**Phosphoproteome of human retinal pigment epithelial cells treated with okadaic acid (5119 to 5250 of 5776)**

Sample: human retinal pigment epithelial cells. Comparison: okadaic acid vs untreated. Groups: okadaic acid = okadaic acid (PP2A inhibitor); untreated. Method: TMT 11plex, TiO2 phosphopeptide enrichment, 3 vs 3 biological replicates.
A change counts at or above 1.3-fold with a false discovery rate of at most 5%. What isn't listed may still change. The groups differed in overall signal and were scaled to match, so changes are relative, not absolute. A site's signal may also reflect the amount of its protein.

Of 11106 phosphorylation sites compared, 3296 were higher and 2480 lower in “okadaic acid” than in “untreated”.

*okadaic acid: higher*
{"gene": "GRIPAP1", "site": "S655", "protein_id": "Q4V328", "fold": "1.5-fold", "consistent_replicates": "3/3"}
{"gene": "NUP98", "site": "S1060", "protein_id": "P52948", "fold": "1.5-fold", "consistent_replicates": "3/3"}
{"gene": "DEPDC1B", "site": "S436", "protein_id": "Q8WUY9", "fold": "1.5-fold", "consistent_replicates": "3/3"}
{"gene": "EHBP1", "site": "T694", "protein_id": "Q8NDI1", "fold": "1.5-fold", "consistent_replicates": "3/3"}
{"gene": "AKAP12", "site": "S286", "protein_id": "Q02952", "fold": "1.5-fold", "consistent_replicates": "3/3"}
{"gene": "PTPN1", "site": "S118", "protein_id": "P18031", "fold": "1.5-fold", "consistent_replicates": "3/3"}
{"gene": "AKAP9", "site": "S1794", "protein_id": "Q99996", "fold": "1.5-fold", "consistent_replicates": "3/3"}
{"gene": "SNX17", "site": "S440", "protein_id": "Q15036", "fold": "1.5-fold", "consistent_replicates": "3/3"}
{"gene": "VIM", "site": "S299", "protein_id": "P08670", "fold": "1.5-fold", "consistent_replicates": "3/3"}
{"gene": "TMEM63B", "site": "S111", "protein_id": "Q5T3F8", "fold": "1.5-fold", "consistent_replicates": "3/3"}
{"gene": "MCL1", "site": "T163", "protein_id": "Q07820", "fold": "1.5-fold", "consistent_replicates": "3/3"}
{"gene": "TOP1", "site": "S97", "protein_id": "P11387", "fold": "1.5-fold", "consistent_replicates": "3/3"}
{"gene": "SNW1", "site": "S402", "protein_id": "Q13573", "fold": "1.5-fold", "consistent_replicates": "3/3"}
{"gene": "TRIP11", "site": "S464", "protein_id": "Q15643", "fold": "1.5-fold", "consistent_replicates": "3/3"}
{"gene": "PARG", "site": "S133", "protein_id": "Q86W56", "fold": "1.5-fold", "consistent_replicates": "3/3"}
{"gene": "CHD4", "site": "T703", "protein_id": "Q14839", "fold": "1.5-fold", "consistent_replicates": "3/3"}
{"gene": "DDX41", "site": "S21 and/or S23", "protein_id": "Q9UJV9", "fold": "1.5-fold", "consistent_replicates": "3/3"}
{"gene": "H1-2", "site": "S36", "protein_id": "P16403", "fold": "1.5-fold", "consistent_replicates": "3/3"}
{"gene": "CIT", "site": "S480", "protein_id": "O14578", "fold": "1.5-fold", "consistent_replicates": "3/3"}
{"gene": "MCM2", "site": "S26", "protein_id": "P49736", "fold": "1.5-fold", "consistent_replicates": "3/3"}
{"gene": "TAF15", "site": "S226", "protein_id": "Q92804", "fold": "1.5-fold", "consistent_replicates": "3/3"}
{"gene": "UBE4B", "site": "S224", "protein_id": "O95155", "fold": "1.5-fold", "consistent_replicates": "3/3"}
{"gene": "ZSWIM8", "site": "S598", "protein_id": "A7E2V4", "fold": "1.5-fold", "consistent_replicates": "3/3"}
{"gene": "SEC22B", "site": "S175", "protein_id": "O75396", "fold": "1.5-fold", "consistent_replicates": "3/3"}
{"gene": "MTHFD1", "site": "S490", "protein_id": "P11586", "fold": "1.5-fold", "consistent_replicates": "3/3"}
{"gene": "NAB2", "site": "S159 and/or S162", "protein_id": "Q15742", "fold": "1.5-fold", "consistent_replicates": "3/3"}
{"gene": "TBC1D4", "site": "S341", "protein_id": "O60343", "fold": "1.5-fold", "consistent_replicates": "3/3"}
{"gene": "ANXA2/ANXA2P2", "site": "S22", "protein_id": "P07355", "fold": "1.5-fold", "consistent_replicates": "3/3"}
{"gene": "SMTN", "site": "S341", "protein_id": "P53814", "fold": "1.5-fold", "consistent_replicates": "3/3"}
{"gene": "DOCK10", "site": "T1440", "protein_id": "Q96BY6", "fold": "1.5-fold", "consistent_replicates": "3/3"}
{"gene": "UCKL1", "site": "S13", "protein_id": "Q9NWZ5", "fold": "1.5-fold", "consistent_replicates": "3/3"}
{"gene": "PPP1R13L", "site": "Y109", "protein_id": "Q8WUF5", "fold": "1.5-fold", "consistent_replicates": "3/3"}
{"gene": "ARL2BP", "site": "S153", "protein_id": "Q9Y2Y0", "fold": "1.5-fold", "consistent_replicates": "3/3"}
{"gene": "PIK3C2A", "site": "S338", "protein_id": "O00443", "fold": "1.5-fold", "consistent_replicates": "3/3"}
{"gene": "ANKRD50", "site": "S1352", "protein_id": "Q9ULJ7", "fold": "1.5-fold", "consistent_replicates": "3/3"}
{"gene": "USP10", "site": "S211", "protein_id": "Q14694", "fold": "1.5-fold", "consistent_replicates": "3/3"}
{"gene": "MTCL1", "site": "S1523", "protein_id": "Q9Y4B5", "fold": "1.5-fold", "consistent_replicates": "3/3"}
{"gene": "BAG3", "site": "S291", "protein_id": "O95817", "fold": "1.5-fold", "consistent_replicates": "3/3"}
{"gene": "FNBP1L", "site": "T293", "protein_id": "Q5T0N5", "fold": "1.5-fold", "consistent_replicates": "3/3"}
{"gene": "UBXN2B", "site": "S216", "protein_id": "Q14CS0", "fold": "1.5-fold", "consistent_replicates": "3/3"}
{"gene": "MAP1B", "site": "S2327", "protein_id": "P46821", "fold": "1.5-fold", "consistent_replicates": "3/3"}
{"gene": "ARHGEF12", "site": "S41", "protein_id": "Q9NZN5", "fold": "1.5-fold", "consistent_replicates": "3/3"}
{"gene": "SRSF10", "site": "S106", "protein_id": "O75494", "fold": "1.5-fold", "consistent_replicates": "3/3"}
{"gene": "PRKCD", "site": "S664", "protein_id": "Q05655", "fold": "1.5-fold", "consistent_replicates": "3/3"}
{"gene": "POLA1", "site": "S209", "protein_id": "P09884", "fold": "1.5-fold", "consistent_replicates": "3/3"}
{"gene": "CAMK2D", "site": "T337", "protein_id": "Q13557", "fold": "1.5-fold", "consistent_replicates": "3/3"}
{"gene": "ERBIN", "site": "S872", "protein_id": "Q96RT1", "fold": "1.5-fold", "consistent_replicates": "3/3"}
{"gene": "LMNA", "site": "T409", "protein_id": "P02545", "fold": "1.5-fold", "consistent_replicates": "3/3"}
{"gene": "MAP1A", "site": "S319", "protein_id": "P78559", "fold": "1.5-fold", "consistent_replicates": "3/3"}
{"gene": "NUP93", "site": "S75", "protein_id": "Q8N1F7", "fold": "1.5-fold", "consistent_replicates": "3/3"}
{"gene": "BAG3", "site": "S207", "protein_id": "O95817", "fold": "1.5-fold", "consistent_replicates": "3/3"}
{"gene": "ZC3HAV1", "site": "S390", "protein_id": "Q7Z2W4", "fold": "1.5-fold", "consistent_replicates": "3/3"}
{"gene": "DBN1", "site": "T346", "protein_id": "Q16643", "fold": "1.5-fold", "consistent_replicates": "3/3"}
{"gene": "DOCK7", "site": "S1438", "protein_id": "Q96N67", "fold": "1.5-fold", "consistent_replicates": "3/3"}
{"gene": "NUP153", "site": "S338", "protein_id": "P49790", "fold": "1.5-fold", "consistent_replicates": "3/3"}
{"gene": "TBCB", "site": "T33", "protein_id": "Q99426", "fold": "1.5-fold", "consistent_replicates": "3/3"}
{"gene": "WASHC2A/WASHC2C", "site": "T287", "protein_id": "Q641Q2", "fold": "1.5-fold", "consistent_replicates": "3/3"}
{"gene": "FLNA", "site": "S2158", "protein_id": "P21333", "fold": "1.5-fold", "consistent_replicates": "3/3"}
{"gene": "KPNA3", "site": "S60", "protein_id": "O00505", "fold": "1.5-fold", "consistent_replicates": "3/3"}
{"gene": "RIPK2", "site": "S531", "protein_id": "O43353", "fold": "1.5-fold", "consistent_replicates": "3/3"}
{"gene": "PJA2", "site": "S323", "protein_id": "O43164", "fold": "1.5-fold", "consistent_replicates": "3/3"}
{"gene": "RPS14", "site": "S139", "protein_id": "P62263", "fold": "1.5-fold", "consistent_replicates": "3/3"}
{"gene": "MAP4K4", "site": "S715", "protein_id": "O95819", "fold": "1.5-fold", "consistent_replicates": "3/3"}
{"gene": "ARHGEF28", "site": "S558", "protein_id": "Q8N1W1", "fold": "1.5-fold", "consistent_replicates": "3/3"}
{"gene": "MATR3", "site": "S206", "protein_id": "P43243", "fold": "1.5-fold", "consistent_replicates": "3/3"}
{"gene": "PNKP", "site": "T122", "protein_id": "Q96T60", "fold": "1.5-fold", "consistent_replicates": "3/3"}
{"gene": "PALM2AKAP2", "site": "S951", "protein_id": "Q9Y2D5", "fold": "1.5-fold", "consistent_replicates": "3/3"}
{"gene": "KHDRBS1", "site": "S35", "protein_id": "Q07666", "fold": "1.5-fold", "consistent_replicates": "3/3"}
{"gene": "FAM120A", "site": "S30", "protein_id": "Q9NZB2", "fold": "1.5-fold", "consistent_replicates": "3/3"}
{"gene": "ABL2", "site": "S820", "protein_id": "P42684", "fold": "1.5-fold", "consistent_replicates": "3/3"}
{"gene": "BNIP3L", "site": "S168", "protein_id": "O60238", "fold": "1.5-fold", "consistent_replicates": "3/3"}
{"gene": "TASOR", "site": "S903", "protein_id": "Q9UK61", "fold": "1.5-fold", "consistent_replicates": "3/3"}
{"gene": "IL6ST", "site": "S839", "protein_id": "P40189", "fold": "1.5-fold", "consistent_replicates": "3/3"}
{"gene": "DENND5B", "site": "S1076", "protein_id": "Q6ZUT9", "fold": "1.5-fold", "consistent_replicates": "3/3"}
{"gene": "ZNF777", "site": "S47", "protein_id": "Q9ULD5", "fold": "1.5-fold", "consistent_replicates": "3/3"}
{"gene": "SLC4A7", "site": "S1213", "protein_id": "Q9Y6M7", "fold": "1.5-fold", "consistent_replicates": "3/3"}
{"gene": "SYNJ2", "site": "S1443", "protein_id": "O15056", "fold": "1.5-fold", "consistent_replicates": "3/3"}
{"gene": "PRRC2A", "site": "T387", "protein_id": "P48634", "fold": "1.5-fold", "consistent_replicates": "3/3"}
{"gene": "ESCO2", "site": "S244", "protein_id": "Q56NI9", "fold": "1.5-fold", "consistent_replicates": "3/3"}
{"gene": "CASKIN2", "site": "S396", "protein_id": "Q8WXE0", "fold": "1.5-fold", "consistent_replicates": "3/3"}
{"gene": "TACC2", "site": "S2359", "protein_id": "O95359", "fold": "1.5-fold", "consistent_replicates": "3/3"}
{"gene": "NUMA1", "site": "T2000", "protein_id": "Q14980", "fold": "1.5-fold", "consistent_replicates": "3/3"}
{"gene": "RBM8A", "site": "S42", "protein_id": "Q9Y5S9", "fold": "1.5-fold", "consistent_replicates": "3/3"}
{"gene": "SMTN", "site": "S779", "protein_id": "P53814", "fold": "1.5-fold", "consistent_replicates": "3/3"}
{"gene": "GRK6/GRK5", "site": "S484", "protein_id": "P43250", "fold": "1.5-fold", "consistent_replicates": "3/3"}
{"gene": "SERINC1", "site": "S351", "protein_id": "Q9NRX5", "fold": "1.5-fold", "consistent_replicates": "3/3"}
{"gene": "ENO1/ENO3/ENO2", "site": "Y44", "protein_id": "P06733", "fold": "1.5-fold", "consistent_replicates": "3/3"}
{"gene": "MARK3", "site": "S643", "protein_id": "P27448", "fold": "1.5-fold", "consistent_replicates": "3/3"}
{"gene": "PIKFYVE", "site": "S105", "protein_id": "Q9Y2I7", "fold": "1.5-fold", "consistent_replicates": "3/3"}
{"gene": "EEF1A1P5/EEF1A1", "site": "S316", "protein_id": "Q5VTE0", "fold": "1.5-fold", "consistent_replicates": "3/3"}
{"gene": "GATAD2B", "site": "S486", "protein_id": "Q8WXI9", "fold": "1.5-fold", "consistent_replicates": "3/3"}
{"gene": "KIF3A", "site": "S687", "protein_id": "Q9Y496", "fold": "1.5-fold", "consistent_replicates": "3/3"}
{"gene": "GEMIN8", "site": "S185", "protein_id": "Q9NWZ8", "fold": "1.5-fold", "consistent_replicates": "3/3"}
{"gene": "SRFBP1", "site": "S367", "protein_id": "Q8NEF9", "fold": "1.5-fold", "consistent_replicates": "3/3"}
{"gene": "THRAP3", "site": "S377", "protein_id": "Q9Y2W1", "fold": "1.5-fold", "consistent_replicates": "3/3"}
{"gene": "WDR44", "site": "T94", "protein_id": "Q5JSH3", "fold": "1.5-fold", "consistent_replicates": "3/3"}
{"gene": "BICC1", "site": "S679", "protein_id": "Q9H694", "fold": "1.5-fold", "consistent_replicates": "3/3"}
{"gene": "EIF4B", "site": "S498", "protein_id": "P23588", "fold": "1.5-fold", "consistent_replicates": "3/3"}
{"gene": "SBNO1", "site": "S214", "protein_id": "A3KN83", "fold": "1.5-fold", "consistent_replicates": "3/3"}
{"gene": "SUN2", "site": "S12", "protein_id": "Q9UH99", "fold": "1.5-fold", "consistent_replicates": "3/3"}
{"gene": "KRT8", "site": "T26", "protein_id": "P05787", "fold": "1.5-fold", "consistent_replicates": "3/3"}
{"gene": "HDGFL2", "site": "S454", "protein_id": "Q7Z4V5", "fold": "1.5-fold", "consistent_replicates": "3/3"}
{"gene": "ASAP1", "site": "S1008", "protein_id": "Q9ULH1", "fold": "1.5-fold", "consistent_replicates": "3/3"}
{"gene": "EIF3C/EIF3CL", "site": "S205", "protein_id": "Q99613", "fold": "1.5-fold", "consistent_replicates": "3/3"}
{"gene": "PAK4", "site": "S148", "protein_id": "O96013", "fold": "1.5-fold", "consistent_replicates": "3/3"}
{"gene": "RBMX/RBMXL1", "site": "S307", "protein_id": "P38159", "fold": "1.5-fold", "consistent_replicates": "3/3"}
{"gene": "SPECC1L", "site": "S868", "protein_id": "Q69YQ0", "fold": "1.5-fold", "consistent_replicates": "3/3"}
{"gene": "FXR1", "site": "S423", "protein_id": "P51114", "fold": "1.5-fold", "consistent_replicates": "3/3"}
{"gene": "UPF3B", "site": "T169", "protein_id": "Q9BZI7", "fold": "1.5-fold", "consistent_replicates": "3/3"}
{"gene": "C2CD5", "site": "S606", "protein_id": "Q86YS7", "fold": "1.5-fold", "consistent_replicates": "3/3"}
{"gene": "ZNF687", "site": "T377", "protein_id": "Q8N1G0", "fold": "1.5-fold", "consistent_replicates": "3/3"}
{"gene": "CEP170B", "site": "S478", "protein_id": "Q9Y4F5", "fold": "1.5-fold", "consistent_replicates": "3/3"}
{"gene": "HOMER3", "site": "S159", "protein_id": "Q9NSC5", "fold": "1.5-fold", "consistent_replicates": "3/3"}
{"gene": "CDCA3", "site": "S209", "protein_id": "Q99618", "fold": "1.5-fold", "consistent_replicates": "3/3"}
{"gene": "CEP170", "site": "S630", "protein_id": "Q5SW79", "fold": "1.5-fold", "consistent_replicates": "3/3"}
{"gene": "ZNF148", "site": "S412", "protein_id": "Q9UQR1", "fold": "1.5-fold", "consistent_replicates": "3/3"}
{"gene": "ACIN1", "site": "S243", "protein_id": "Q9UKV3", "fold": "1.5-fold", "consistent_replicates": "3/3"}
{"gene": "ANKS1A", "site": "S620", "protein_id": "Q92625", "fold": "1.5-fold", "consistent_replicates": "3/3"}
{"gene": "AMPD2", "site": "S46", "protein_id": "Q01433", "fold": "1.5-fold", "consistent_replicates": "3/3"}
{"gene": "SMTN", "site": "S304", "protein_id": "P53814", "fold": "1.5-fold", "consistent_replicates": "3/3"}
{"gene": "CLASP1", "site": "S1223", "protein_id": "Q7Z460", "fold": "1.5-fold", "consistent_replicates": "3/3"}
{"gene": "MARK2", "site": "S398", "protein_id": "Q7KZI7", "fold": "1.5-fold", "consistent_replicates": "3/3"}
{"gene": "CDCA2", "site": "S400", "protein_id": "Q69YH5", "fold": "1.5-fold", "consistent_replicates": "3/3"}
{"gene": "SRGAP2/SRGAP2B", "site": "T203", "protein_id": "O75044", "fold": "1.5-fold", "consistent_replicates": "3/3"}
{"gene": "WASHC2A/WASHC2C", "site": "S284", "protein_id": "Q641Q2", "fold": "1.5-fold", "consistent_replicates": "3/3"}
{"gene": "PPP1R12A", "site": "S299", "protein_id": "O14974", "fold": "1.5-fold", "consistent_replicates": "3/3"}
{"gene": "PPFIBP1", "site": "S1009", "protein_id": "Q86W92", "fold": "1.5-fold", "consistent_replicates": "3/3"}
{"gene": "SORBS3", "site": "S545", "protein_id": "O60504", "fold": "1.5-fold", "consistent_replicates": "3/3"}
{"gene": "GPATCH2", "site": "S129", "protein_id": "Q9NW75", "fold": "1.5-fold", "consistent_replicates": "3/3"}
{"gene": "ATXN2L", "site": "S684", "protein_id": "Q8WWM7", "fold": "1.5-fold", "consistent_replicates": "3/3"}
{"gene": "ABL1", "site": "T852", "protein_id": "P00519", "fold": "1.5-fold", "consistent_replicates": "3/3"}
{"gene": "MARCKSL1", "site": "T14", "protein_id": "P49006", "fold": "1.5-fold", "consistent_replicates": "3/3"}